## Mus musculus Arg1 – Arginase-1 [Q61176]

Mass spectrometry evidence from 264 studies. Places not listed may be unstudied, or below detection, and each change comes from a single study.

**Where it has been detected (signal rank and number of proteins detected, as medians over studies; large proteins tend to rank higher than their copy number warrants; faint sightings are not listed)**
• BV-2 cells [rank 8 of 2500 (3 studies, 6 to 12)]
• spinal cord macrophages [rank 38 of 8400 (1 study)]
• liver [rank 32 of 4300 (100 studies, middle half 20 to 54)]
• primary hepatocytes [rank 41 of 4900 (2 studies, 16 to 66)]
• hepatocytes [rank 62 of 3900 (5 studies, 18 to 180)]
• kidney abscess (Mus musculus with Staphylococcus aureus) [rank 49 of 2100 (1 study)]
• saliva [rank 63 of 2700 (1 study)]
• monocytic MDSCs [rank 56 of 1900 (1 study)]
• peritoneal macrophages [rank 110 of 6800 (1 study)]
• abscess interface (Mus musculus with Staphylococcus aureus) [rank 77 of 2200 (1 study)]
• skeletal muscle endothelial cells [rank 49 of 810 (1 study)]
• sublingual gland [rank 150 of 3900 (1 study)]
• heart endothelial cells [rank 81 of 820 (1 study)]
• peritoneal exudate cells [rank 250 of 4700 (1 study)]
• quadriceps muscle [rank 220 of 3100 (1 study)]
• lung endothelial cells [rank 160 of 900 (1 study)]
• tear fluid [rank 190 of 1300 (2 studies, 130 to 250)]
• lacrimal gland [rank 200 of 1500 (1 study)]
• paw skin [rank 650 of 6900 (2 studies, 560 to 750)]
• hepatocellular carcinoma tumor [rank 270 of 1100 (1 study)]
• submandibular gland [rank 590 of 3900 (1 study)]
• liver-recruited macrophages [rank 670 of 4600 (1 study)]
• N9 microglia [rank 800 of 6300 (1 study)]
• immortalized bone marrow-derived macrophages [rank 590 of 3500 (3 studies, 130 to 1300)]
• pancreatic islets [rank 780 of 5700 (6 studies, 440 to 1700)]
• skeletal muscle fibers [rank 470 of 1800 (1 study)]
• skin [rank 570 of 2600 (3 studies, 330 to 1000)]
• synovial fluid [rank 500 of 2000 (1 study)]
• bone marrow-derived dendritic cells (Mus musculus with Murine coronavirus) [rank 570 of 2600 (1 study)]
• bone marrow-derived macrophages [rank 700 of 3500 (7 studies, 100 to 3600)]
• ascites [rank 450 of 1500 (2 studies, 400 to 500)]
• rod photoreceptors [rank 400 of 1100 (1 study)]
• tail tendon [rank 640 of 2300 (1 study)]
• cecal submucosal edema [rank 600 of 2100 (1 study)]
• blood plasma (Mus musculus with Candida albicans) [rank 290 of 450 (1 study)]
• subcutaneous adipose tissue [rank 1200 of 6200 (2 studies, 990 to 1400)]
• pancreatic beta cells [rank 860 of 2700 (2 studies, 470 to 1300)]
• visceral adipose tissue [rank 1300 of 6300 (2 studies, 1000 to 1600)]
• peritoneal mast cells [rank 1100 of 4700 (1 study)]
• bronchoalveolar lavage fluid [rank 570 of 1100 (1 study)]
• blood plasma [rank 590 of 1000 (4 studies, 460 to 960)]
• astrocytes [rank 1500 of 6200 (1 study)]
• nucleus pulposus [rank 1300 of 4300 (1 study)]
• pulmonary artery smooth muscle cells [rank 960 of 2200 (1 study)]
• immortalized macrophages [rank 1400 of 4900 (1 study)]
• cone photoreceptors [rank 680 of 1100 (1 study)]
• brain endothelial cells [rank 1400 of 4100 (2 studies, 170 to 2500)]
• neural progenitor cells [rank 1700 of 6300 (1 study)]
• liver sinusoidal endothelial cells [rank 1800 of 6500 (1 study)]
• bone marrow-derived dendritic cells [rank 1200 of 2900 (2 studies, 650 to 1700)]
• head [rank 1700 of 5800 (1 study)]
• T cells [rank 1400 of 4000 (1 study)]
• blood myeloid cells [rank 1900 of 6000 (1 study)]
• oocytes and preimplantation embryos [rank 1300 of 2600 (1 study)]
• diaphragm [rank 2000 of 6100 (1 study)]
• blood basophils [rank 1600 of 3700 (1 study)]
• bloodstream-form parasites (Trypanosoma brucei brucei with Mus musculus) [rank 2000 of 5300 (1 study)]
• somites [rank 2400 of 7500 (1 study)]
• oocytes [rank 1600 of 3600 (3 studies, 500 to 1900)]
• morula [rank 1800 of 4300 (2 studies, 750 to 2900)]
• alveolar macrophages [rank 1800 of 4000 (1 study)]
• small intestine epithelium [rank 2000 of 4900 (1 study)]
• thoracic aorta [rank 2600 of 7900 (1 study)]
• cerebrospinal fluid [rank 1300 of 1900 (3 studies, 560 to 1300)]
• skeletal muscle [rank 2000 of 4600 (3 studies, 850 to 2200)]
• stomach [rank 2700 of 8000 (2 studies, 2400 to 3000)]
• sciatic nerve [rank 2000 of 4500 (3 studies, 1800 to 2100)]
• epididymal white adipose tissue [rank 2300 of 5500 (4 studies, 1300 to 3300)]
• neuroblastoma tumor [rank 2800 of 8200 (2 studies, 1800 to 3700)]
• lung tumor [rank 2200 of 5000 (2 studies, 2000 to 2500)]
• lens [rank 1800 of 3200 (1 study)]
• intestine [rank 2600 of 6200 (2 studies, 1400 to 3800)]
• spleen [rank 3000 of 8500 (2 studies, 1400 to 4600)]
• MII oocytes [rank 2300 of 4200 (2 studies, 1400 to 3300)]
• posterior presomitic mesoderm [rank 3100 of 7400 (1 study)]
• CD4+ T cells [rank 3100 of 7400 (3 studies, 1000 to 4900)]
• colon [rank 2600 of 4800 (3 studies, 1900 to 2700)]
• anterior presomitic mesoderm [rank 3300 of 7500 (1 study)]
• subcutaneous white adipose tissue [rank 3200 of 6900 (2 studies, 2400 to 4000)]
• fetal liver HSPCs [rank 2400 of 3800 (1 study)]
• microglia [rank 3100 of 6100 (4 studies, 1700 to 4100)]
• GT1-7 cells [rank 2500 of 3700 (1 study)]
• liver endothelial cells [rank 2600 of 4100 (1 study)]
• heart left ventricle [rank 2900 of 5100 (2 studies, 2700 to 3200)]
• embryo head [rank 3900 of 7400 (1 study)]
• cerebellum [rank 3900 of 6900 (1 study)]
• brown adipose tissue [rank 3800 of 6300 (2 studies, 3000 to 4500)]
• gonadal adipose tissue [rank 4000 of 6400 (1 study)]
• glomerulus [rank 3900 of 6100 (3 studies, 280 to 4200)]
• pancreas [rank 4400 of 7400 (2 studies, 4000 to 4700)]
• gonadal white adipocytes [rank 4500 of 7600 (1 study)]
• B cells [rank 4100 of 6000 (1 study)]
• thymus [rank 4700 of 7900 (2 studies, 4500 to 4900)]
• primary neurons [rank 5200 of 9200 (1 study)]
• NIH-3T3 cells [rank 4500 of 6800 (1 study)]
• jejunum [rank 4900 of 7600 (2 studies, 3700 to 6100)]
• mammary xenograft tumor (Homo sapiens with Mus musculus) [rank 5400 of 8300 (1 study)]
• embryonic fibroblasts [rank 5800 of 8800 (1 study)]

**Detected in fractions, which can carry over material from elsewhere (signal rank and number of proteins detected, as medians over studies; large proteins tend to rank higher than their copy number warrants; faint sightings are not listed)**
• liver, cytoplasm [rank 25 of 6600 (1 study)]
• primary hepatocytes, culture medium [rank 19 of 2900 (1 study)]
• liver, extracellular matrix [rank 22 of 2800 (1 study)]
• liver, membranes [rank 32 of 3500 (1 study)]
• hepatocytes, culture medium [rank 23 of 1400 (1 study)]
• liver, nuclear extract [rank 58 of 6500 (1 study)]
• liver, extracellular vesicles [rank 28 of 1400 (1 study)]
• liver, post-nuclear supernatant [rank 65 of 3800 (1 study)]
• liver, ribosomes [rank 33 of 280 (1 study)]
• liver, decellularized extracellular matrix [rank 21 of 87 (1 study)]
• primary hepatocytes, insoluble fraction [rank 160 of 2200 (1 study)]
• liver, nucleus [rank 290 of 2800 (1 study)]
• liver, mitochondria [rank 320 of 2200 (5 studies, 31 to 370)]
• liver, pericentric heterochromatin [rank 570 of 2100 (1 study)]
• small intestinal epithelial cells, cytosol [rank 1100 of 4900 (1 study)]

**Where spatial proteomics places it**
• cytoplasm [liver]

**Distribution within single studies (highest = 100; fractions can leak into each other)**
• liver 100, lung 25, heart 23, skeletal muscle 22, down to spleen 14
• liver 100, brain 7, kidney 6
• BV-2 cells 100, cultured microglia 1, microglia 1
• liver 100, brain 10, kidney 6
• liver 100, gonadal adipose tissue 1, heart 1, stomach 1, down to lung 1
• paw skin 100, sciatic nerve 3
• somites 100, posterior presomitic mesoderm 59, anterior presomitic mesoderm 50
• fractions of 4T1 cells: motile vesicles 100, 2800 g pellet 60, blebbisomes 46, large extracellular vesicles 34, down to small extracellular vesicles 14

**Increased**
• CPT1 inhibitor vs none, both under mTOR inhibitor for 5 days [single pre-implantation mouse embryos]: quantified only in 5 d mTORi + Cpt1i (n=4)
• 5 days after Trypanosoma brucei brucei infection vs before infection, in haptoglobin-knockout mice [blood plasma of haptoglobin-knockout mice]: 2.5-fold (n=4)
• Compound 27 Elovl1 inhibitor (5 days) vs vehicle [cytoplasmic fraction of bone marrow cells from INR leukemic mice co-cultured with bone marrow endothelial cells]: 8.7-fold (n=3)
• Compound 27 Elovl1 inhibitor (7 days) vs vehicle [membrane fraction of bone marrow cells from INR leukemic mice co-cultured with bone marrow endothelial cells]: 8.4-fold (n=3)
• LPS (24 h) vs untreated, wild type [bone marrow-derived macrophages from mice]: 2.6-fold (n=3)
• LPS (48 h) vs untreated, wild type [bone marrow-derived macrophages from mice]: 3.9-fold (n=3)
• M1 polarisation vs M0, wild-type macrophages [conditioned medium (secretome) of cultured wild-type mouse bone marrow-derived macrophages]: 5-fold (n=4)
• M1 polarisation vs M0, c-Rel knockout macrophages [conditioned medium (secretome) of cultured c-Rel knockout mouse bone marrow-derived macrophages]: 3-fold (n=4)
• Hpb infection (day 14) vs naive, in control mice [duodenum of adult MCPT5WT x ST2f/f littermate control mice]: 13-fold (n=4)
• Hpb infection (day 14) vs naive, in mast cell ST2 cKO mice [duodenum of adult MCPT5Cre x ST2f/f mast cell ST2 conditional knockout mice]: 5.4-fold (n=4)
• untreated culture for 12 h vs 0 h [cultured early preimplantation embryos of mice]: 5.7-fold (n=2)
• Elp3 knockout vs control, both DMSO [mouse EPP2 pancreatic cancer cells with doxycycline-induced Cas9]: 1.7-fold (n=5)
• 50 nM rapamycin (40 h) vs DMSO in control cells [mouse EPP2 pancreatic cancer cells with doxycycline-induced Cas9]: 1.8-fold (n=5)
• Elp3 knockout vs control, both with 50 nM rapamycin [mouse EPP2 pancreatic cancer cells with doxycycline-induced Cas9]: 2-fold (n=5)
• 50 nM rapamycin (40 h) vs DMSO in Ctu1 knockout cells [mouse EPP2 pancreatic cancer cells with doxycycline-induced Cas9]: 2-fold (n=5)
• 50 nM rapamycin (40 h) vs DMSO in Elp3 knockout cells [mouse EPP2 pancreatic cancer cells with doxycycline-induced Cas9]: 1.9-fold (n=5)
• RDEB vs wild type, 3-4 weeks old [forepaws of mice]: 4.6-fold (n=3)
• RDEB vs wild type, 10 weeks old [forepaws of mice]: 4.7-fold (n=3)
• 120 h vs 0 h [mouse embryonic stem cell-derived gastruloids]: quantified only in 120 h (n=3)
• 96 h vs 0 h [mouse embryonic stem cell-derived gastruloids]: quantified only in 96 h (n=3)
• Schistosoma mansoni infection (7 weeks) vs uninfected [paraffin-embedded ileum of female C57BL/6 mice]: quantified only in week 7 infected (n=3)
• 7 weeks vs 5 weeks after Schistosoma mansoni infection [paraffin-embedded ileum of female C57BL/6 mice]: quantified only in week 7 infected (n=3)
• Pam3CSK4 (100 ng/mL, 6 h) vs untreated [immortalized bone-marrow-derived macrophages from mice]: 5.7-fold (n=3)
• extracellular Kdo2-lipid A (1 ng/mL, 24 h) vs untreated [immortalized bone-marrow-derived macrophages from mice]: 3.5-fold (n=3)
• transfected Kdo2-lipid A (1 ng/mL, 24 h) vs untreated [immortalized bone-marrow-derived macrophages from mice]: 2.2-fold (n=3)
• Pam3CSK4 priming then transfected lipid IVa vs untreated [immortalized bone-marrow-derived macrophages from mice]: 2.1-fold (n=3)
• postnatal day 30 vs postnatal day 1, wild type [whole lenses of postnatal day 30 C57BL/6J mice vs whole lenses of postnatal day 1 C57BL/6J mice]: 2.4-fold (n=3)
• Apc/Smad4 intestinal cancer cachexia vs wild-type littermates, females [liver of C57BL/6N-background mice]: 1.7-fold (n=2)
• Apc/Smad4 intestinal cancer cachexia vs wild-type littermates, males [liver of C57BL/6N-background mice]: 1.5-fold (n=2)
• SEKI melanoma xenograft cachexia vs tumour-free controls, females [liver of BALB/c nude mice]: 1.5-fold (n=2)
• SEKI melanoma xenograft cachexia vs tumour-free controls, males [liver of BALB/c nude mice]: 1.5-fold (n=2)
• 4 weeks vs 1 week of age [liver of C57BL/6J mice]: 4-fold (n=10)
• Suox knockout vs wild type [liver of mice]: 2.5-fold (n=5)
• long-acting glucagon analogue vs vehicle, chow diet [liver of mice]: 1.8-fold (n=4)
• Nedd4-2 conditional knockout vs control, both on vehicle food [lungs of adult mice with doxycycline-inducible Nedd4-2 deletion in lung epithelial cells and littermate controls]: 440-fold (n=8)
• bleomycin-induced fibrosis at day 28 vs healthy day 0 [lung tissue of mice]: 3.3-fold (n=4)
• bleomycin (21 days) vs PBS, in wild type [lung of adult C57BL/6J mice]: 2.4-fold (n=3)
• Neisseria OMVs (50 µg/mL, 24 h) vs PBS [mouse macrophages in culture]: 4.9-fold (n=3)
• monocytic MDSC vs TAM [purified monocytic myeloid-derived suppressor cells differentiated ex vivo from bone marrow of C57BL/6 mice vs ex vivo differentiated bone marrow-derived myeloid cells of C57BL/6 mice cultured in B16F0-MCSF conditioned medium]: 6.3-fold (n=3)
• overfeeding-induced obesity vs ad libitum obesity [conditioned medium from ex vivo cultured perigonadal adipose tissue of adult male C57BL/6J mice]: 3.2-fold (n=5)
• Pkp2 conditional knockout vs control [right ventricle of mice]: 2.3-fold (n=5)
• spared nerve injury vs sham surgery, 7 days after [sciatic nerve of 4-week-old female mice]: 7.9-fold (n=6)
• spared nerve injury vs sham surgery, 7 days after [sciatic nerve of 4-week-old male mice]: 7.2-fold (n=6)
• spared nerve injury vs sham surgery, 14 days after [sciatic nerve of 4-week-old male mice]: 5.9-fold (n=6)
• imiquimod with vehicle gel vs vehicle gel only [back skin of adult mice]: 1.6-fold (n=6)
• Pax6+/- mutant vs Pax6+/+ control, basal tears [tears of adult female mice]: 1.8-fold (n=5)
• Pax6+/- mutant vs Pax6+/+ control, basal tears [tears of adult male mice]: 1.7-fold (n=5)

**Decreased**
• anti-IgM + IL-4 (40 h) vs naive [B cells purified from lymph nodes of adult C57BL/6 mice]: quantified only in naive (n=3)
• LPS and IFN-gamma (M1-like) vs IL-4 (M2-like) polarisation [bone marrow-derived macrophages from C57BL/6 mice differentiated in culture with M-CSF]: 11-fold (n=3)
• oxaliplatin (50 uM, 48 h) vs vehicle [cultured dorsal root ganglion explants of adult wild-type mice]: 3-fold (n=4)
• oxaliplatin (25 uM, 48 h) vs vehicle [cultured dorsal root ganglion explants of adult wild-type mice]: 3-fold (n=4)
• Kdm5b knockout pool vs wild type, both with interleukin-4 for 24 h [immortalized adult-derived mouse microglial (IMG) cells]: 1.9-fold (n=3)
• extracellular lipid IVa vs extracellular Kdo2-lipid A (1 ng/mL, 24 h) [immortalized bone-marrow-derived macrophages from mice]: 3.3-fold (n=3)
• LPS (6 h) vs untreated [immortalized mouse macrophages (wild type)]: 3.3-fold (n=3)
• LPS (24 h) vs untreated [immortalized mouse macrophages (wild type)]: 3.2-fold (n=3)
• LPS (6 h) vs untreated, in MARCKS knockout cells [immortalized mouse macrophages with CRISPR MARCKS knockout]: 4-fold (n=3)
• LPS (24 h) vs untreated, in MARCKS knockout cells [immortalized mouse macrophages with CRISPR MARCKS knockout]: 3.9-fold (n=3)
• wild-type Citrobacter rodentium infection vs uninfected [intestinal epithelial cells isolated from the colon of mice]: 4-fold (n=2)
• DEN-induced tumor vs saline-treated liver [mitochondria isolated from liver of adult C3H/HeJ mice]: 1.9-fold (n=8)
• DEN-induced tumor vs nontumor tissue of DEN-treated mice [mitochondria isolated from liver of adult C3H/HeJ mice]: 1.6-fold (n=9)
• CDAHFD vs regular chow [liver of mice]: 1.6-fold (n=6)
• MYC-driven hepatocellular carcinoma (MYC on) vs normal liver (MYC off) [liver of LAP-tTA/tetO-MYC mice]: 8.6-fold (n=9)
• hepatocyte Tsc1 knockout with RagA GTP vs wild type [livers of adult female mice after 24 h fasting]: 1.4-fold (n=4)
• high-fat diet with ethanol in drinking water vs untreated [peptidisc membrane protein library from liver of mice]: 2.5-fold (n=3)
• liver-specific Lonp1 knockout vs wild type [liver of mice]: 2-fold (n=3)
• pirfenidone vs vehicle in Nedd4-2 conditional knockout mice [lungs of adult mice with doxycycline-inducible Nedd4-2 deletion in lung epithelial cells and littermate controls]: 75-fold (n=8)
• Adh5 knockout vs wild type, both bleomycin-treated [lung of adult C57BL/6J mice]: 1.7-fold (n=3)
• zileuton vs vehicle gel, both with imiquimod [back skin of adult mice]: 1.6-fold (n=6)
• cligosiban vs vehicle gel, both with imiquimod [back skin of adult mice]: 2.1-fold (n=6)
• anti-IL-17RA antibody vs vehicle gel, both with imiquimod [back skin of adult mice]: 2-fold (n=6)
• corneal abrasion (18 h) vs basal, in Pax6+/+ mice [tears of adult female mice]: 2.3-fold (n=5)
• corneal abrasion (18 h) vs basal, in Pax6+/+ mice [tears of adult male mice]: 1.6-fold (n=5)

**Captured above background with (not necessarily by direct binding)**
• FAM134B1/FAM134B2 complex pull-down vs uninduced control [BiCAP GFP-trap pull-downs of FAM134B1-Venus fragment complexes from C2C12 myotubes]: 2.1-fold (n=4)
• SSBP1 antibody vs PABPC1 antibody [antibody-guided proximity-labeling pull-downs from mouse RAW264.7 macrophage cells]: 4.4-fold (n=3)
• poly(A:U) vs poly(U) [nucleic acid affinity pull-downs from lysates of mouse RAW 264.7 macrophages]: 2.5-fold (n=4)
• Anxa1-Cre APEX2 pull-down vs Cre-negative control, Lrrk2 G2019S vehicle [streptavidin pull-downs of APEX2-biotinylated proteins from the striatum of adult mice with Anxa1-Cre-targeted dopamine axons]: 13-fold (n=3)

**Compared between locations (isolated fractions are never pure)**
• MoVes vs small EVs [extracellular vesicles from mouse 4T1 breast cancer cells]: 8-fold higher (n=3)
• MoVes vs large EVs [extracellular vesicles from mouse 4T1 breast cancer cells]: 2.5-fold higher (n=3)
• cTECs vs mTECs [Mus musculus]: 2-fold lower (n=3)
• GFP-positive vs reporter-negative cells [FACS-sorted cells from mouse embryonic stem cell-derived gastruloids]: 58-fold higher (n=3)
• kidney vs liver [Mus musculus ribosomes]: quantified only in Liver (n=4)
• kidney vs brain [Mus musculus]: 1.6-fold lower (n=2)
• kidney vs liver, ZT4 [Mus musculus nuclear extract]: 95-fold lower (n=3)
• kidney vs liver, ZT10 [Mus musculus nuclear extract]: 510-fold lower (n=3)
• abscess vs cortex, 4 days post infection [Mus musculus]: 160-fold higher (n=3)
• lobule layer 8 vs lobule layer 1 [hepatocytes sorted by CD73 and E-cadherin from mouse liver]: 30-fold higher (n=5)
• liver vs kidney [Mus musculus]: 5.7-fold higher (n=4)
• liver vs brain [Mus musculus]: 14-fold higher (n=2)
• liver vs brain [Mus musculus]: 9.8-fold higher (n=2)
• lung vs liver, ZT7 [Mus musculus nuclear extract]: 120-fold lower (n=3)
• lung vs liver, ZT10 [Mus musculus nuclear extract]: 180-fold lower (n=3)
• nucleus vs whole cell input [mouse neural stem cells]: 2.4-fold higher (n=4)
• sorted mast cells vs total peritoneal exudate cells [Mus musculus]: 3.4-fold lower (n=6)